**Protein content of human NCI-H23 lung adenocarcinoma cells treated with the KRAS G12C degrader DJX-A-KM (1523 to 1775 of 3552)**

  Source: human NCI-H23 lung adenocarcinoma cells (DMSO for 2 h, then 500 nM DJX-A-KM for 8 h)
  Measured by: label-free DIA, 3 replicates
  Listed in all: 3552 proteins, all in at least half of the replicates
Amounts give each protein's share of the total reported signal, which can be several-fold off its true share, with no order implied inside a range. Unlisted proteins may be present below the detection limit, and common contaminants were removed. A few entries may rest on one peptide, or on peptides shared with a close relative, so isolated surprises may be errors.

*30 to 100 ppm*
gene,protein id,name
AAR2,Q9Y312,Protein AAR2 homolog
ABHD10,Q9NUJ1,"Palmitoyl-protein thioesterase ABHD10, mitochondrial"
ABHD14B,Q96IU4,Putative protein-lysine deacylase ABHD14B
ACTR1B,P42025,Beta-centractin
ADISSP,Q9GZN8,Adipose-secreted signaling protein
ADNP,Q9H2P0,Activity-dependent neuroprotector homeobox protein
AHNAK2,Q8IVF2,Protein AHNAK2
AP1G1,O43747,AP-1 complex subunit gamma-1
AP2A1/AP2A2,O95782,AP-2 complex subunit alpha-1
AP3B1,O00203,AP-3 complex subunit beta-1
ARHGAP1,Q07960,Rho GTPase-activating protein 1
ARID1A,O14497,AT-rich interactive domain-containing protein 1A
ATP5IF1,Q9UII2,"ATPase inhibitor, mitochondrial"
ATP6V1G1,O75348,V-type proton ATPase subunit G 1
ATXN2,Q99700,Ataxin-2
BAIAP2L1,Q9UHR4,BAR/IMD domain-containing adapter protein 2-like 1
CARHSP1,Q9Y2V2,Calcium-regulated heat-stable protein 1
CBX1,P83916,Chromobox protein homolog 1
CCDC6,Q16204,Coiled-coil domain-containing protein 6
CCNB1,P14635,G2/mitotic-specific cyclin-B1
CD44,P16070,CD44 antigen
CDCA8,Q53HL2,Borealin
CEBPZ,Q03701,CCAAT/enhancer-binding protein zeta
CGAS,Q8N884,Cyclic GMP-AMP synthase
CHMP2A,O43633,Charged multivesicular body protein 2a
CKAP5,Q14008,Cytoskeleton-associated protein 5
CMTR1,Q8N1G2,Cap-specific mRNA (nucleoside-2'-O-)-methyltransferase 1
CNN3,Q15417,Calponin-3
CNOT1,A5YKK6,CCR4-NOT transcription complex subunit 1
CNP,P09543,"2',3'-cyclic-nucleotide 3'-phosphodiesterase"
COMMD6,Q7Z4G1,COMM domain-containing protein 6
COPE,O14579,Coatomer subunit epsilon
COPS5,Q92905,COP9 signalosome complex subunit 5
COPS7A,Q9UBW8,COP9 signalosome complex subunit 7a
COX17,Q14061,Cytochrome c oxidase copper chaperone
COX20,Q5RI15,"Cytochrome c oxidase assembly protein COX20, mitochondrial"
COX6C,P09669,Cytochrome c oxidase subunit 6C
CTBP2/CTBP1,P56545,C-terminal-binding protein 2
CTSZ,Q9UBR2,Cathepsin Z
CUL4A/CUL4B,Q13619,Cullin-4A
CYRIA/CYRIB,Q9H0Q0,CYFIP-related Rac1 interactor A
CZIB,Q9NWV4,CXXC motif containing zinc binding protein
DCPS,Q96C86,m7GpppX diphosphatase
DCTN3,O75935,Dynactin subunit 3
DDX10,Q13206,Probable ATP-dependent RNA helicase DDX10
DERL1,Q9BUN8,Derlin-1
DHX16,O60231,Pre-mRNA-splicing factor ATP-dependent RNA helicase DHX16
DHX30,Q7L2E3,ATP-dependent RNA helicase DHX30
DHX37,Q8IY37,Probable ATP-dependent RNA helicase DHX37
DNTTIP2,Q5QJE6,Deoxynucleotidyltransferase terminal-interacting protein 2
DPY30,Q9C005,Protein dpy-30 homolog
DYNC1I2,Q13409,Cytoplasmic dynein 1 intermediate chain 2
DYNC1LI1,Q9Y6G9,Cytoplasmic dynein 1 light intermediate chain 1
ECI1,P42126,"Enoyl-CoA delta isomerase 1, mitochondrial"
EGFR,P00533,Epidermal growth factor receptor
EIF3M,Q7L2H7,Eukaryotic translation initiation factor 3 subunit M
ELP1,O95163,Elongator complex protein 1
ELP3,Q9H9T3,Elongator complex protein 3
ENAH,Q8N8S7,Protein enabled homolog
ERGIC3,Q9Y282,Endoplasmic reticulum-Golgi intermediate compartment protein 3
ESYT2,A0FGR8,Extended synaptotagmin-2
EXOSC4,Q9NPD3,Exosome complex component RRP41
FIP1L1,Q6UN15,Pre-mRNA 3'-end-processing factor FIP1
FKBP9,O95302,Peptidyl-prolyl cis-trans isomerase FKBP9
FSD1,Q9BTV5,Fibronectin type III and SPRY domain-containing protein 1
GAR1,Q9NY12,H/ACA ribonucleoprotein complex subunit 1
GATAD2B,Q8WXI9,Transcriptional repressor p66-beta
GNAS,P63092,Guanine nucleotide-binding protein G(s) subunit alpha isoforms short
GNG12,Q9UBI6,Guanine nucleotide-binding protein G(I)/G(S)/G(O) subunit gamma-12
GNL1,P36915,Guanine nucleotide-binding protein-like 1
GORASP2,Q9H8Y8,Golgi reassembly-stacking protein 2
GPD2,P43304,"Glycerol-3-phosphate dehydrogenase, mitochondrial"
GPKOW,Q92917,G-patch domain and KOW motifs-containing protein
GPRC5A,Q8NFJ5,Retinoic acid-induced protein 3
GTF3C4,Q9UKN8,General transcription factor 3C polypeptide 4
HACD2,Q6Y1H2,Very-long-chain (3R)-3-hydroxyacyl-CoA dehydratase 2
HADH,Q16836,"Hydroxyacyl-coenzyme A dehydrogenase, mitochondrial"
HCCS,P53701,Holocytochrome c-type synthase
HEXIM1,O94992,Protein HEXIM1
HMGA1,P17096,High mobility group protein HMG-I/HMG-Y
HMGCS1,Q01581,"Hydroxymethylglutaryl-CoA synthase, cytoplasmic"
HMOX1,P09601,Heme oxygenase 1
HTATSF1,O43719,17S U2 SnRNP complex component HTATSF1
ICAM1,P05362,Intercellular adhesion molecule 1
IFT27,Q9BW83,Intraflagellar transport protein 27 homolog
IK,Q13123,Protein Red
IL18,Q14116,Interleukin-18
ILK,Q13418,Scaffold protein ILK
ILVBL,A1L0T0,2-hydroxyacyl-CoA lyase 2
IMPA1,P29218,Inositol monophosphatase 1
IPO9,Q96P70,Importin-9
KIF11,P52732,Kinesin-like protein KIF11
KIF2A,O00139,Kinesin-like protein KIF2A
KPNA3,O00505,Importin subunit alpha-4
LAMTOR5,O43504,Ragulator complex protein LAMTOR5
LARP1,Q6PKG0,La-related protein 1
LIMS1,P48059,LIM and senescent cell antigen-like-containing domain protein 1
LRRC40,Q9H9A6,Leucine-rich repeat-containing protein 40
LRRFIP1,Q32MZ4,Leucine-rich repeat flightless-interacting protein 1
LRRTM1,Q86UE6,Leucine-rich repeat transmembrane neuronal protein 1
LSM6,P62312,U6 snRNA-associated Sm-like protein LSm6
MACF1,Q9UPN3,"Microtubule-actin cross-linking factor 1, isoforms 1/2/3/4/5"
MAGED2,Q9UNF1,Melanoma-associated antigen D2
MARCKS,P29966,Myristoylated alanine-rich C-kinase substrate
MBNL2/MBNL1,Q5VZF2,Muscleblind-like protein 2
MBOAT7,Q96N66,Membrane-bound acylglycerophosphatidylinositol O-acyltransferase MBOAT7
MDC1,Q14676,Mediator of DNA damage checkpoint protein 1
MECR,Q9BV79,"Enoyl-[acyl-carrier-protein] reductase, mitochondrial"
METTL16,Q86W50,RNA N(6)-adenosine-methyltransferase METTL16
MRE11,P49959,Double-strand break repair protein MRE11
MRPL17,Q9NRX2,Large ribosomal subunit protein bL17m
MRPL18,Q9H0U6,Large ribosomal subunit protein uL18m
MRPL21,Q7Z2W9,Large ribosomal subunit protein bL21m
MRPL4,Q9BYD3,Large ribosomal subunit protein uL4m
MRPL53,Q96EL3,Large ribosomal subunit protein mL53
MRPL9,Q9BYD2,Large ribosomal subunit protein bL9m
MRPS10,P82664,Small ribosomal subunit protein uS10m
MRPS18B,Q9Y676,Small ribosomal subunit protein mS40
MRPS7,Q9Y2R9,Small ribosomal subunit protein uS7m
MRRF,Q96E11,"Ribosome-recycling factor, mitochondrial"
MT-ATP8,P03928,ATP synthase F(0) complex subunit 8
MVP,Q14764,Major vault protein
NAPG,Q99747,Gamma-soluble NSF attachment protein
NDUFA5,Q16718,NADH dehydrogenase [ubiquinone] 1 alpha subcomplex subunit 5
NDUFAF3,Q9BU61,NADH dehydrogenase [ubiquinone] 1 alpha subcomplex assembly factor 3
NDUFS7,O75251,"NADH dehydrogenase [ubiquinone] iron-sulfur protein 7, mitochondrial"
NDUFV1,P49821,"NADH dehydrogenase [ubiquinone] flavoprotein 1, mitochondrial"
NFS1,Q9Y697,Cysteine desulfurase
NFYC,Q13952,Nuclear transcription factor Y subunit gamma
NIP7,Q9Y221,60S ribosome subunit biogenesis protein NIP7 homolog
NIPSNAP2,O75323,Protein NipSnap homolog 2
NLE1,Q9NVX2,Notchless protein homolog 1
NOP53,Q9NZM5,Ribosome biogenesis protein NOP53
NPLOC4,Q8TAT6,Nuclear protein localization protein 4 homolog
NT5DC1,Q5TFE4,5'-nucleotidase domain-containing protein 1
NUDCD1,Q96RS6,NudC domain-containing protein 1
NUFIP2,Q7Z417,FMR1-interacting protein NUFIP2
NUP133,Q8WUM0,Nuclear pore complex protein Nup133
NUP214,P35658,Nuclear pore complex protein Nup214
NUP37,Q8NFH4,Nucleoporin Nup37
NUP54,Q7Z3B4,Nucleoporin p54
NUP88,Q99567,Nuclear pore complex protein Nup88
OSGEP,Q9NPF4,tRNA N6-adenosine threonylcarbamoyltransferase
PCK2,Q16822,"Phosphoenolpyruvate carboxykinase [GTP], mitochondrial"
PCYOX1,Q9UHG3,Prenylcysteine oxidase 1
PDCD10,Q9BUL8,Programmed cell death protein 10
PDCD11,Q14690,Protein RRP5 homolog
PDLIM7,Q9NR12,PDZ and LIM domain protein 7
PDXK,O00764,Pyridoxal kinase
PGP,A6NDG6,Glycerol-3-phosphate phosphatase
PGRMC2,O15173,Membrane-associated progesterone receptor component 2
PLCB3,Q01970,"1-phosphatidylinositol 4,5-bisphosphate phosphodiesterase beta-3"
POLR1A,O95602,DNA-directed RNA polymerase I subunit RPA1
POLR1G,O15446,DNA-directed RNA polymerase I subunit RPA34
POLR2C,P19387,DNA-directed RNA polymerase II subunit RPB3
Polr2F,Q24320,"DNA-directed RNA polymerases I, II, and III subunit RPABC2"
POLR2L,P62875,"DNA-directed RNA polymerases I, II, and III subunit RPABC5"
PON2,Q15165,Serum paraoxonase/arylesterase 2
PPM1F,P49593,Protein phosphatase 1F
PPP5C,P53041,Serine/threonine-protein phosphatase 5
PRKAA1,Q13131,5'-AMP-activated protein kinase catalytic subunit alpha-1
PRKAR1A,P10644,cAMP-dependent protein kinase type I-alpha regulatory subunit
PRPF31,Q8WWY3,U4/U6 small nuclear ribonucleoprotein Prp31
PRRC1,Q96M27,Protein PRRC1
PRRC2A,P48634,Protein PRRC2A
PRTFDC1,Q9NRG1,Phosphoribosyltransferase domain-containing protein 1
PSME4,Q14997,Proteasome activator complex subunit 4
PSMG3,Q9BT73,Proteasome assembly chaperone 3
PSRC1,Q6PGN9,Proline/serine-rich coiled-coil protein 1
PTGR1,Q14914,Prostaglandin reductase 1
PTPN11,Q06124,Tyrosine-protein phosphatase non-receptor type 11
PUS7,Q96PZ0,Pseudouridylate synthase 7 homolog
PYGM/PYGB,P11217,"Glycogen phosphorylase, muscle form"
QNG1,Q5T6V5,Queuosine 5'-phosphate N-glycosylase/hydrolase
RABIF,P47224,Guanine nucleotide exchange factor MSS4
RACGAP1,Q9H0H5,Rac GTPase-activating protein 1
RAD21,O60216,Double-strand-break repair protein rad21 homolog
RAD50,Q92878,DNA repair protein RAD50
RANBP2,P49792,E3 SUMO-protein ligase RanBP2
RBM27,Q9P2N5,RNA-binding protein 27
RCC1L,Q96I51,RCC1-like G exchanging factor-like protein
REL,Q04864,Proto-oncogene c-Rel
RPF2,Q9H7B2,Ribosome production factor 2 homolog
RRP1B,Q14684,Ribosomal RNA processing protein 1 homolog B
RTCA,O00442,RNA 3'-terminal phosphate cyclase
RTF1,Q92541,RNA polymerase-associated protein RTF1 homolog
SAAL1,Q96ER3,Protein SAAL1
SAFB2,Q14151,Scaffold attachment factor B2
SCAMP4,Q969E2,Secretory carrier-associated membrane protein 4
SCRIB,Q14160,Protein scribble homolog
SDHB,P21912,"Succinate dehydrogenase [ubiquinone] iron-sulfur subunit, mitochondrial"
SEPHS1,P49903,"Selenide, water dikinase 1"
SF3B4,Q15427,Splicing factor 3B subunit 4
SHPK,Q9UHJ6,Sedoheptulokinase
SHTN1,A0MZ66,Shootin-1
SLC25A12,O75746,"Electrogenic aspartate/glutamate antiporter SLC25A12, mitochondrial"
SMCHD1,A6NHR9,Structural maintenance of chromosomes flexible hinge domain-containing protein 1
SNRNP40,Q96DI7,U5 small nuclear ribonucleoprotein 40 kDa protein
SNRPB2,P08579,U2 small nuclear ribonucleoprotein B''
SNX1,Q13596,Sorting nexin-1
SQOR,Q9Y6N5,"Sulfide:quinone oxidoreductase, mitochondrial"
SRPRA,P08240,Signal recognition particle receptor subunit alpha
STAM,Q92783,Signal transducing adapter molecule 1
STON2,Q8WXE9,Stonin-2
STRN,O43815,Striatin
STT3A,P46977,Dolichyl-diphosphooligosaccharide--protein glycosyltransferase subunit STT3A
SUGT1,Q9Y2Z0,Protein SGT1 homolog
SUPT6H,Q7KZ85,Transcription elongation factor SPT6
SYMPK,Q92797,Symplekin
TAP2,Q03519,Antigen peptide transporter 2
TBCC,Q15814,Tubulin-specific chaperone C
TBCD,Q9BTW9,Tubulin-specific chaperone D
TBL3,Q12788,Transducin beta-like protein 3
TFAP2A,P05549,Transcription factor AP-2-alpha
THOC1,Q96FV9,THO complex subunit 1
THOC6,Q86W42,THO complex subunit 6
THUMPD1,Q9NXG2,THUMP domain-containing protein 1
TIMM10,P62072,Mitochondrial import inner membrane translocase subunit Tim10
TIMM29,Q9BSF4,Mitochondrial import inner membrane translocase subunit Tim29
TIMM44,O43615,Mitochondrial import inner membrane translocase subunit TIM44
TIMM8A,O60220,Mitochondrial import inner membrane translocase subunit Tim8 A
TM9SF2,Q99805,Transmembrane 9 superfamily member 2
TMA7,Q9Y2S6,Translation machinery-associated protein 7
TMEM43,Q9BTV4,Transmembrane protein 43
TMX3,Q96JJ7,Protein disulfide-isomerase TMX3
TNPO3,Q9Y5L0,Transportin-3
TOMM5,Q8N4H5,Mitochondrial import receptor subunit TOM5 homolog
TP53,P04637,Cellular tumor antigen p53
TSNAX,Q99598,Translin-associated protein X
TSR1,Q2NL82,Pre-rRNA-processing protein TSR1 homolog
TTC4,O95801,Tetratricopeptide repeat protein 4
UBA52,P62987,Ubiquitin-ribosomal protein eL40 fusion protein
UBE2A,P49459,Ubiquitin-conjugating enzyme E2 A
UBE4A,Q14139,Ubiquitin conjugation factor E4 A
UBL4A,P11441,Ubiquitin-like protein 4A
UCHL5,Q9Y5K5,Ubiquitin carboxyl-terminal hydrolase isozyme L5
UGGT1,Q9NYU2,UDP-glucose:glycoprotein glucosyltransferase 1
UHRF1,Q96T88,E3 ubiquitin-protein ligase UHRF1
VAMP2/VAMP1/VAMP3,P63027,Vesicle-associated membrane protein 2
VPS36,Q86VN1,Vacuolar protein-sorting-associated protein 36
WASF2,Q9Y6W5,Actin-binding protein WASF2
WDR3,Q9UNX4,WD repeat-containing protein 3
WDR55,Q9H6Y2,WD repeat-containing protein 55
WRNIP1,Q96S55,ATPase WRNIP1
XAB2,Q9HCS7,Pre-mRNA-splicing factor SYF1
XPO7,Q9UIA9,Exportin-7
YJU2,Q9BW85,Splicing factor YJU2
YTHDF2,Q9Y5A9,YTH domain-containing family protein 2
ZMPSTE24,O75844,CAAX prenyl protease 1 homolog
ZNF326,Q5BKZ1,DBIRD complex subunit ZNF326
ZNF622,Q969S3,Cytoplasmic 60S subunit biogenesis factor ZNF622
ZNF706,Q9Y5V0,Zinc finger protein 706
ZPR1,O75312,Zinc finger protein ZPR1